IREH1 – Probable serine/threonine protein kinase IREH1 in Arabidopsis thaliana

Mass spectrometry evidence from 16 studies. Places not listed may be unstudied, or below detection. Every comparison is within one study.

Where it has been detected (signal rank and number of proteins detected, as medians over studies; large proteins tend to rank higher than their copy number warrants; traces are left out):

- root; #3200 of 6600 (5 studies, 1300 to 3900)
- seedling; #3200 of 6000 (4 studies, 1800 to 4300)
- cultured cells; #2900 of 5100 (2 studies, 2200 to 3600)
- cell suspension culture; #3400 of 4800 (1 study)
- shoot; #3800 of 6100 (2 studies, 3700 to 3900)
- whole plant; #5300 of 8400 (2 studies, 4100 to 6400)

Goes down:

- whole seedlings of Arabidopsis thaliana Col-0 grown 3 days in the dark | 24 h white light vs 0 h (etiolated) | 1.9× (n=3)

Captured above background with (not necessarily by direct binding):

- streptavidin pull-downs from biotin-treated Arabidopsis thaliana seedlings expressing TurboID fusions | RSB-TurboID pull-down vs YFP-TurboID control | 2.3× (n=3)